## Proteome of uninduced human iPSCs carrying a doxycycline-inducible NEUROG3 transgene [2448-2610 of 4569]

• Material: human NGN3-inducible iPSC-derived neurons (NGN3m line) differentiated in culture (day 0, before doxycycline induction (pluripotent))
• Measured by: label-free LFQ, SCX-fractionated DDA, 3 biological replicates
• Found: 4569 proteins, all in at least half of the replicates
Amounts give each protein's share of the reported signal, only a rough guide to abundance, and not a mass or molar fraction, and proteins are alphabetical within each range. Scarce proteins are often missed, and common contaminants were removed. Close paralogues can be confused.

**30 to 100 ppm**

| symbol | description |
| --- | --- |
| AAGAB | Alpha- and gamma-adaptin-binding protein p34 |
| ABI1 | Abl interactor 1 |
| ACAD9 | Complex I assembly factor ACAD9, mitochondrial |
| AGL | Glycogen debranching enzyme |
| AK1 | Adenylate kinase isoenzyme 1 |
| AK6 | Adenylate kinase isoenzyme 6 |
| ANKLE2 | Ankyrin repeat and LEM domain-containing protein 2 |
| AP1M2 | AP-1 complex subunit mu-2 |
| AP3S1 | AP-3 complex subunit sigma-1 |
| APIP | Methylthioribulose-1-phosphate dehydratase |
| APPL1 | DCC-interacting protein 13-alpha |
| ARHGAP35 | Rho GTPase-activating protein 35 |
| ARID2 | AT-rich interactive domain-containing protein 2 |
| ARRB2 | Beta-arrestin-2 |
| ARSK | Arylsulfatase K |
| ATP2B1 | Plasma membrane calcium-transporting ATPase 1 |
| ATP6V1E1 | V-type proton ATPase subunit E 1 |
| ATPAF1 | ATP synthase mitochondrial F1 complex assembly factor 1 |
| ATXN2 | Ataxin-2 |
| BCKDHB | 2-oxoisovalerate dehydrogenase subunit beta, mitochondrial |
| BCOR | BCL-6 corepressor |
| BIRC5 | Baculoviral IAP repeat-containing protein 5 |
| BLVRB | Flavin reductase (NADPH) |
| BRD7 | Bromodomain-containing protein 7 |
| BUD23 | 18S rRNA (guanine-N(7))-methyltransferase |
| C5orf22 | UPF0489 protein C5orf22 |
| CAMKV | CaM kinase-like vesicle-associated protein |
| CASK | Peripheral plasma membrane protein CASK |
| CDK12 | Cyclin-dependent kinase 12 |
| CHCHD4 | Mitochondrial intermembrane space import and assembly protein 40 |
| CHD1L | Chromodomain-helicase-DNA-binding protein 1-like |
| CIAO1 | Probable cytosolic iron-sulfur protein assembly protein CIAO1 |
| CLPB | Mitochondrial disaggregase |
| CMPK1 | UMP-CMP kinase |
| CPSF1 | Cleavage and polyadenylation specificity factor subunit 1 |
| CTH | Cystathionine gamma-lyase |
| CTSV | Cathepsin L2 |
| DCAF13 | DDB1- and CUL4-associated factor 13 |
| DHCR7 | 7-dehydrocholesterol reductase |
| DNAJC17 | DnaJ homolog subfamily C member 17 |
| DNAJC2 | DnaJ homolog subfamily C member 2 |
| EIF2B4 | Translation initiation factor eIF2B subunit delta |
| EIF2D | Eukaryotic translation initiation factor 2D |
| EXOC7 | Exocyst complex component 7 |
| EXOSC5 | Exosome complex component RRP46 |
| FAM50A | Protein FAM50A |
| FHL2 | Four and a half LIM domains protein 2 |
| FKBP5 | Peptidyl-prolyl cis-trans isomerase FKBP5 |
| FLOT1 | Flotillin-1 |
| GATAD2B | Transcriptional repressor p66-beta |
| GINS4 | DNA replication complex GINS protein SLD5 |
| GMPPA | Mannose-1-phosphate guanylyltransferase regulatory subunit alpha |
| GSK3A | Glycogen synthase kinase-3 alpha |
| GSTM2 | Glutathione S-transferase Mu 2 |
| GTF3C5 | General transcription factor 3C polypeptide 5 |
| GULP1 | PTB domain-containing engulfment adapter protein 1 |
| GYG1 | Glycogenin-1 |
| HDDC2 | 5'-deoxynucleotidase HDDC2 |
| HIRA | Protein HIRA |
| HMMR | Hyaluronan mediated motility receptor |
| HMOX2 | Heme oxygenase 2 |
| HSDL2 | Hydroxysteroid dehydrogenase-like protein 2 |
| INTS3 | Integrator complex subunit 3 |
| IRGQ | Immunity-related GTPase family Q protein |
| ITSN1 | Intersectin-1 |
| KPNA1 | Importin subunit alpha-5 |
| LAMC1 | Laminin subunit gamma-1 |
| LGALSL | Galectin-related protein |
| LLGL1 | Lethal(2) giant larvae protein homolog 1 |
| LRP1 | Prolow-density lipoprotein receptor-related protein 1 |
| LRRFIP1 | Leucine-rich repeat flightless-interacting protein 1 |
| LSS | Lanosterol synthase |
| LYRM4 | LYR motif-containing protein 4 |
| LYRM7 | Complex III assembly factor LYRM7 |
| MAD1L1 | Mitotic spindle assembly checkpoint protein MAD1 |
| MAP2K4 | Dual specificity mitogen-activated protein kinase kinase 4 |
| MCRIP1 | Mapk-regulated corepressor-interacting protein 1 |
| MEPCE | 7SK snRNA methylphosphate capping enzyme |
| MGMT | Methylated-DNA--protein-cysteine methyltransferase |
| MMAB | Corrinoid adenosyltransferase MMAB |
| MORC2 | ATPase MORC2 |
| MRPL27 | Large ribosomal subunit protein bL27m |
| MRPL28 | Large ribosomal subunit protein bL28m |
| MRPL46 | Large ribosomal subunit protein mL46 |
| MRRF | Ribosome-recycling factor, mitochondrial |
| MTOR | Serine/threonine-protein kinase mTOR |
| MTX1 | Metaxin-1 |
| NAA40 | N-alpha-acetyltransferase 40 |
| NCLN | BOS complex subunit NCLN |
| NDUFA10 | NADH dehydrogenase [ubiquinone] 1 alpha subcomplex subunit 10, mitochondrial |
| NDUFAF4 | NADH dehydrogenase [ubiquinone] 1 alpha subcomplex assembly factor 4 |
| NEK9 | Serine/threonine-protein kinase Nek9 |
| NIBAN2 | Protein Niban 2 |
| NOL6 | Nucleolar protein 6 |
| NUF2 | Kinetochore protein Nuf2 |
| ORC2 | Origin recognition complex subunit 2 |
| PALM2AKAP2 | PALM2-AKAP2 fusion protein |
| PAPOLA | Poly(A) polymerase alpha |
| PARD6B | Partitioning defective 6 homolog beta |
| PARVA | Alpha-parvin |
| PCYT1B | Choline-phosphate cytidylyltransferase B |
| PDE12 | 2',5'-phosphodiesterase 12 |
| PEX1 | Peroxisomal ATPase PEX1 |
| PGM3 | Phosphoacetylglucosamine mutase |
| PHIP | PH-interacting protein |
| PLBD2 | Putative phospholipase B-like 2 |
| POLR1E | DNA-directed RNA polymerase I subunit RPA49 |
| POLR3D | DNA-directed RNA polymerase III subunit RPC4 |
| POP1 | Ribonucleases P/MRP protein subunit POP1 |
| PPIE | Peptidyl-prolyl cis-trans isomerase E |
| PPP1R14B | Protein phosphatase 1 regulatory subunit 14B |
| PPP6C | Serine/threonine-protein phosphatase 6 catalytic subunit |
| PRKCI | Protein kinase C iota type |
| PRMT3 | Protein arginine N-methyltransferase 3 |
| PRRC2A | Protein PRRC2A |
| PSMD9 | 26S proteasome non-ATPase regulatory subunit 9 |
| PTPN12 | Tyrosine-protein phosphatase non-receptor type 12 |
| PTPN23 | Tyrosine-protein phosphatase non-receptor type 23 |
| PTPRZ1 | Receptor-type tyrosine-protein phosphatase zeta |
| RANBP9 | Ran-binding protein 9 |
| RAP1GDS1 | Rap1 GTPase-GDP dissociation stimulator 1 |
| RBPJ | Recombining binding protein suppressor of hairless |
| ROR1 | Inactive tyrosine-protein kinase transmembrane receptor ROR1 |
| RPUSD2 | Pseudouridylate synthase RPUSD2 |
| RTF1 | RNA polymerase-associated protein RTF1 homolog |
| SCYL2 | SCY1-like protein 2 |
| SFRP1 | Secreted frizzled-related protein 1 |
| SGPL1 | Sphingosine-1-phosphate lyase 1 |
| SHMT1 | Serine hydroxymethyltransferase, cytosolic |
| SLC25A24 | Mitochondrial adenyl nucleotide antiporter SLC25A24 |
| SMAD2 | Mothers against decapentaplegic homolog 2 |
| SMARCC2 | SWI/SNF related BAF chromatin remodeling complex subunit C2 |
| SPART | Spartin |
| SPIN1 | Spindlin-1 |
| SPTLC2 | Serine palmitoyltransferase 2 |
| STUB1 | E3 ubiquitin-protein ligase CHIP |
| SUPV3L1 | ATP-dependent RNA helicase SUPV3L1, mitochondrial |
| SYAP1 | Synapse-associated protein 1 |
| TARBP2 | RISC-loading complex subunit TARBP2 |
| TBC1D10B | TBC1 domain family member 10B |
| TBC1D15 | TBC1 domain family member 15 |
| TDRP | Testis development-related protein |
| TFB2M | Dimethyladenosine transferase 2, mitochondrial |
| TLE3 | Transducin-like enhancer protein 3 |
| TRIAP1 | TP53-regulated inhibitor of apoptosis 1 |
| TRIM5 | Tripartite motif-containing protein 5 |
| TRMT1 | tRNA (guanine(26)-N(2))-dimethyltransferase |
| TRMT1L | tRNA (guanine(27)-N(2))-dimethyltransferase |
| TWF1 | Twinfilin-1 |
| TYMS | Thymidylate synthase |
| UBA5 | Ubiquitin-like modifier-activating enzyme 5 |
| UBL7 | Ubiquitin-like protein 7 |
| UBR5 | E3 ubiquitin-protein ligase UBR5 |
| UBR7 | Putative E3 ubiquitin-protein ligase UBR7 |
| UTP11 | Probable U3 small nucleolar RNA-associated protein 11 |
| VIL1 | Villin-1 |
| WAC | WW domain-containing adapter protein with coiled-coil |
| WASL | Actin nucleation-promoting factor WASL |
| WDR44 | WD repeat-containing protein 44 |
| WIZ | Protein Wiz |
| WTAP | Pre-mRNA-splicing regulator WTAP |
| ZNF512 | Zinc finger protein 512 |
| ZNF532 | Zinc finger protein 532 |